Title: MAN2A1 (Alpha-mannosidase), Sus scrofa [F1RM55]

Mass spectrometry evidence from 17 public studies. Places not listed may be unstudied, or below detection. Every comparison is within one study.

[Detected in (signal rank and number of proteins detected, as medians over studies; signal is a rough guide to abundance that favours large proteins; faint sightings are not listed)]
• anterior pituitary cells  rank 150 of 6400 (1 study)
• granulosa cells  rank 210 of 3700 (2 studies, 200 to 220)
• pituitary gland  rank 440 of 6400 (1 study)
• distal colon  rank 650 of 3200 (1 study)
• blood plasma  rank 440 of 1000 (1 study)
• proximal colon  rank 890 of 3500 (1 study)
• cecum  rank 980 of 3500 (1 study)
• ileum  rank 1100 of 3300 (1 study)
• jejunum  rank 1100 of 3500 (1 study)
• duodenum  rank 1200 of 3500 (1 study)
• liver  rank 1500 of 3700 (2 studies, 1200 to 1700)
• pancreatic ductal organoids  rank 2200 of 8300 (1 study)
• endometrium  rank 1800 of 5100 (1 study)
• stomach pylorus  rank 1400 of 3000 (1 study)
• kidney  rank 1800 of 3300 (1 study)
• lung  rank 2600 of 6100 (1 study)
• pancreas  rank 3500 of 6500 (2 studies)
• lung  rank 3100 of 4600 (1 study)

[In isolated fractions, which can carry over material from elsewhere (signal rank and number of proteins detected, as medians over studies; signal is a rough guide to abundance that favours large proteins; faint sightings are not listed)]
• gastric parietal cells, stimulation-associated vesicles  rank 200 of 2400 (1 study)

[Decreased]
• backfat of Ningxiang barrow pigs | 240 days vs 60 days of age | 1.4× (n=3)
• backfat of Ningxiang barrow pigs | 360 days vs 60 days of age | 1.5× (n=3)